**Caenorhabditis elegans CELE_T12D8.10, BolA family protein**

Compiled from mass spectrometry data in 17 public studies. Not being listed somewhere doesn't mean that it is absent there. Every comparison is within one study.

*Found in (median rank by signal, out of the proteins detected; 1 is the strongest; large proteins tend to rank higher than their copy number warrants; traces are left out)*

* embryo	no. 620 of 1900 (1 study)
* adult worm	no. 1000 of 2100 (1 study)
* whole body	no. 1700 of 4900 (4 studies, 1000 to 2300)
* whole animal	no. 1900 of 4300 (3 studies, 1000 to 4000)
* larva	no. 1800 of 3300 (1 study)
* whole organism	no. 2000 of 4000 (4 studies, 1300 to 2100)
* dauer larva	no. 1900 of 3100 (1 study)
* young adult	no. 3300 of 5200 (2 studies, 3000 to 3600)

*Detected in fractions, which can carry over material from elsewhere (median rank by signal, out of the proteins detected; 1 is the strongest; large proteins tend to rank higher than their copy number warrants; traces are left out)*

* whole-animal lysate, soluble fraction	no. 1100 of 4000 (1 study)

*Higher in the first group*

* mobility class C vs mobility class A [single whole aged Caenorhabditis elegans worms]: 1.6x (n=10)
* mobility class C vs mobility class B [single whole aged Caenorhabditis elegans worms]: 1.7x (n=10)